Fam120a (Family with sequence similarity 120 member A) in Rattus norvegicus

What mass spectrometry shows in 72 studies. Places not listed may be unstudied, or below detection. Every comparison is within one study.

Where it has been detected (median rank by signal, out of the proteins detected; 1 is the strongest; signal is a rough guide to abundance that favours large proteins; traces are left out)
INS-1 cells [#380 of 5000 (1 study)]
neurointermediate lobe of pituitary [#510 of 7400 (2 studies, 380 to 630)]
left atrium [#630 of 5600 (1 study)]
right atrium [#660 of 5700 (1 study)]
INS-1E cells [#730 of 6300 (2 studies, 170 to 1300)]
left ventricle [#700 of 5400 (1 study)]
biotube graft [#420 of 1600 (1 study)]
right ventricle [#770 of 5300 (1 study)]
cardiomyocytes [#700 of 4200 (2 studies, 520 to 880)]
cardiomyocyte-neuron co-culture [#540 of 2500 (1 study)]
prostate [#720 of 3900 (1 study)]
thymus [#720 of 3800 (1 study)]
R28 cells [#800 of 4200 (1 study)]
astrocytes [#750 of 3700 (1 study)]
cardiac fibroblasts [#690 of 2800 (1 study)]
RCS cells [#790 of 3400 (1 study)]
bone marrow mesenchymal stromal cells [#1200 of 7300 (1 study)]
kidney [#1300 of 7300 (3 studies, 260 to 1400)]
medial prefrontal cortex [#1100 of 4500 (1 study)]
NR8383 cells [#1300 of 6000 (1 study)]
heart left ventricle [#1000 of 3400 (3 studies, 640 to 1900)]
liver [#1100 of 3600 (6 studies, 530 to 1500)]
ovary [#890 of 2400 (1 study)]
submandibular gland [#1300 of 4700 (1 study)]
primitive heart tube [#1600 of 7100 (1 study)]
oligodendrocyte precursor cells [#1100 of 3400 (1 study)]
heart [#1300 of 4400 (7 studies, 790 to 2900)]
lung [#1800 of 7600 (2 studies, 1300 to 2300)]
medial amygdala [#1400 of 4500 (1 study)]
hippocampus [#1500 of 4600 (8 studies, middle half 1100 to 2100)]
glomerulus [#1800 of 6200 (1 study)]
kidney tubules [#1800 of 5900 (1 study)]
cerebellum molecular layer [#1700 of 5100 (1 study)]
cultured neuronal cells [#1900 of 6300 (1 study)]
brain [#1500 of 3900 (3 studies, 1200 to 2300)]
spinal cord [#2100 of 6700 (2 studies, 780 to 3300)]
PC12 cells [#1600 of 3700 (2 studies, 1400 to 1700)]
cerebellar white matter [#1800 of 4900 (1 study)]
cortical neurons [#1800 of 4700 (1 study)]
frontal cortex [#2100 of 5800 (2 studies, 1900 to 2200)]
colon [#1200 of 1800 (1 study)]
heart primordium [#2500 of 7200 (1 study)]
primary hepatocytes [#1400 of 2200 (1 study)]
atrial cardiomyocytes [#2000 of 4400 (1 study)]
Sertoli cells [#2100 of 4400 (1 study)]
neocortex [#1800 of 3300 (1 study)]
trigeminal ganglion [#2200 of 4800 (1 study)]
skeletal muscle [#1900 of 3400 (1 study)]
nucleus accumbens [#2500 of 5900 (2 studies, 1000 to 4000)]
testis [#2700 of 5600 (1 study)]
cerebral cortex [#2300 of 3900 (1 study)]

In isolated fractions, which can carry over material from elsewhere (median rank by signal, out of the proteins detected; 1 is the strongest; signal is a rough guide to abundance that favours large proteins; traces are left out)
L6 myoblasts, membranes [#550 of 6200 (1 study)]
liver, microsomes [#560 of 5400 (1 study)]
INS-1E cells, nucleus [#920 of 9300 (1 study)]
INS-1E cells, membranes [#1000 of 9300 (1 study)]
INS-1E cells, cytoplasm [#1600 of 6800 (1 study)]

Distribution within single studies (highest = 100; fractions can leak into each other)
kidney 100, lung 92, skeletal muscle 51, testis 34
fractions of INS-1E cells: nucleus 100, membranes 54, whole 45, cytoplasm 34

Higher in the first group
colon tissue of rats; TNBS-induced ulcerative colitis vs untreated control: 1.6× (n=3)

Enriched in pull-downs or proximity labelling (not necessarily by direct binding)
RFP-Trap pull-downs from neonatal rat ventricular myocytes; PDE3A2-mCherry pull-down vs mCherry alone: 2.9× (n=3)

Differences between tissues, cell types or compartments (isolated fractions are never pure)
Rattus norvegicus INS-1E cells; cytoplasm vs total lysate: 1.6× lower (n=3)
Rattus norvegicus INS-1E cells; nucleus vs total lysate: 2.1× higher (n=3)
Rattus norvegicus; leg muscle vs kidney: 1.8× lower (n=4)
Rattus norvegicus; testis vs kidney: 2.9× lower (n=4)

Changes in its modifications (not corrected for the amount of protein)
S415 phosphorylation (D4AB03): differentiated rat L6 myotubes; DNP vs untreated: 5× higher (n=4)
S415 phosphorylation (D4AB03): differentiated rat L6 myotubes; aripiprazole vs untreated: 2.8× higher (n=4)
S485 phosphorylation (D4AB03): differentiated rat L6 myotubes; thapsigargin vs untreated: 4.2× higher (n=4)
S505 phosphorylation (D4AB03): differentiated rat L6 myotubes; hyperosmotic stress vs untreated: 3.2× lower (n=3)
T386 phosphorylation (D4AB03): differentiated rat L6 myotubes; thapsigargin vs untreated: quantified only in thapsigargin (n=4)
T426 phosphorylation (D4AB03): rat cardiac cells in an in vitro model of myocardial hypertrophy and fibrosis; myocardial hypertrophy and fibrosis model vs control: 2.1× higher (n=3)